## MGAL_10B075712 Large ribosomal subunit protein eL33 in Mytilus galloprovincialis [A0A8B6D618]

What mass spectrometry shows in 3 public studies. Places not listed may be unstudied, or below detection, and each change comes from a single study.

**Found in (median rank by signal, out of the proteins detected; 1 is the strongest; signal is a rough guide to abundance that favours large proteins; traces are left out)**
- hemocytes: no. 380 of 1100 (1 study)
- gill: no. 790 of 3600 (1 study)
- oocytes: no. 690 of 2700 (1 study)